# I79_007293, Procollagen-lysine,2-oxoglutarate 5-dioxygenase 3 in Cricetulus griseus [G3HA51]

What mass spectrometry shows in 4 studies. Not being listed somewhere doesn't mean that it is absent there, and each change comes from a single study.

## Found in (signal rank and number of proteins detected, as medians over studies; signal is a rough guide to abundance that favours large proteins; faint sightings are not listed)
- CHO-K1GS cells — #1000 of 4700 (1 study)
- CHO-K1 cells — #1800 of 4400 (3 studies, 1500 to 1900)

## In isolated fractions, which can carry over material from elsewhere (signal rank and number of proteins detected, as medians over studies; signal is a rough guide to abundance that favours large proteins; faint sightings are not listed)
- CHO cells, subcellular fractions pooled — #940 of 4600 (1 study)